Scrg1 Scrapie-responsive protein 1, Rattus norvegicus [Q9Z0K6]

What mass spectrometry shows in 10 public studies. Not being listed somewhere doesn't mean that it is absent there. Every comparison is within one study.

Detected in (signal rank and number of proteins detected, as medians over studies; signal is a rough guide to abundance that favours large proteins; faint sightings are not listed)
• spinal cord; rank 2800 of 6600 (3 studies, 1600 to 3700)
• lateral septum; rank 2100 of 3800 (1 study)
• medial prefrontal cortex; rank 2500 of 4500 (1 study)
• hippocampus; rank 3300 of 6800 (4 studies, 1500 to 3800)
• frontal cortex; rank 3600 of 6700 (1 study)